## Endogenous peptides in rat dorsal striatum, grouped by precursor protein

Dorsal striatum punches were taken from adult male Sprague-Dawley rats that had received saline or one intravenous dose of cocaine. The tissue was heat-stabilized, and endogenous peptides were extracted with acidified methanol. They were identified against a database restricted to neuropeptide precursors and secreted proteins, so each entry is a precursor represented by its peptide fragments.

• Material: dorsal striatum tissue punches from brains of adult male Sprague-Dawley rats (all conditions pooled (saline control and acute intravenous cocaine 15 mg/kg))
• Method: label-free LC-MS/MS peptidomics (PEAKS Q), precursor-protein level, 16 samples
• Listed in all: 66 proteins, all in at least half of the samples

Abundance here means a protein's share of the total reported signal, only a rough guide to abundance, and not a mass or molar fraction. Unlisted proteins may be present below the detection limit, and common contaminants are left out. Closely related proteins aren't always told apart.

Cck (Cholecystokinin): 28%; Penk (Proenkephalin-A): 24%; Vgf (Neurosecretory protein VGF): 16%; Tac1 (Protachykinin-1): 4.7%; Ctsd (Cathepsin D): 4.5%; Scg2 (Secretogranin-2): 4%; Pcsk1n (ProSAAS): 4%; Chgb (Secretogranin-1): 3.5%; Ctsb (Cathepsin B): 1.7%; Scg5 (Neuroendocrine protein 7B2): 1.6%; Pmch (Pro-MCH): 1.3%; Chga (Chromogranin-A): 1.1%; Scg3 (Secretogranin-3): 0.89%; Pdyn (Proenkephalin-B): 0.66%; Sst (Somatostatin): 0.66%; Pcsk2 (Neuroendocrine convertase 2): 0.56%.
Ppib (Peptidyl-prolyl cis-trans isomerase B): 0.5%; Ctsl (Procathepsin L): 0.43%; Trh (Pro-thyrotropin-releasing hormone): 0.39%; Cbln1 (Cerebellin-1): 0.22%; B2m (Beta-2-microglobulin): 0.2%; Hcrt (Hypocretin neuropeptide precursor): 0.14%; Dpp7 (Dipeptidyl peptidase 2): 0.11%; Nlgn2 (Neuroligin-2): 0.11%; Serpine2 (Glia-derived nexin): 0.096%; Adcyap1 (Pituitary adenylate cyclase-activating polypeptide): 0.079%; Prdx4 (Peroxiredoxin-4): 0.076%; Nts (Neurotensin/neuromedin N): 0.067%; Ppt1 (Palmitoyl-protein thioesterase 1): 0.066%; Ckmt1 (Creatine kinase U-type, mitochondrial): 0.065%; Cd99l2 (CD99 antigen-like protein 2): 0.064%; Acp2 (Lysosomal acid phosphatase): 0.063%.
Ctsh (Pro-cathepsin H): 0.062%; Grp (Gastrin-releasing peptide): 0.057%; Naga (Alpha-N-acetylgalactosaminidase): 0.052%; Vip (VIP peptides): 0.047%; Ptprn (Receptor-type tyrosine-protein phosphatase-like N): 0.043%; Lgmn (Legumain): 0.042%; Rnase4 (Ribonuclease 4): 0.04%; Nlgn3 (Neuroligin-3): 0.037%; Gal (Galanin peptides): 0.037%; Nenf (Neudesin): 0.03%; Cpe (Carboxypeptidase E): 0.026%; Igfbp5 (Insulin-like growth factor-binding protein 5): 0.019%; Cartpt (Cocaine- and amphetamine-regulated transcript protein): 0.019%; Ptprn2 (Receptor-type tyrosine-protein phosphatase N2): 0.019%; Epdr1 (Mammalian ependymin-related protein 1): 0.017%; Tpp1 (Tripeptidyl-peptidase 1): 0.017%.
Rcn2 (Reticulocalbin-2): 0.014%; Gsn (Gelsolin): 0.014%; Pcsk1 (Neuroendocrine convertase 1): 0.013%; Lamp2 (Lysosome-associated membrane glycoprotein 2): 0.0094%; Pnoc (Prepronociceptin): 0.0086%; Tac3 (Tachykinin-3): 0.0076%; Nucb1 (Nucleobindin-1): 0.0075%; App (Amyloid-beta precursor protein): 0.0074%; Fgb (Fibrinogen beta chain): 0.0065%; Adgrl3 (Adhesion G protein-coupled receptor L3): 0.0054%; Crh (Corticoliberin): 0.004%; Hexa (Beta-hexosaminidase subunit alpha): 0.0034%; Lipa (Lysosomal acid lipase/cholesteryl ester hydrolase): 0.0029%; Ctsz (Cathepsin Z): 0.0024%; Nppc (C-type natriuretic peptide): 0.0023%; Clu (Clusterin): 0.0023%.
Cbln2 (Cerebellin-2): 0.0022%; Hspa5 (Endoplasmic reticulum chaperone BiP): 0.002%.

Proenkephalin-A and protachykinin-1 are well represented, which fits the striatum's medium spiny neurons: these release enkephalin and substance P, and proenkephalin-B (dynorphin) is detected as well. Cholecystokinin and VGF peptides also rank high, probably from cortical afferents and vesicle cargo. Cathepsin fragments rank near the top, reflecting lysosomal protein turnover.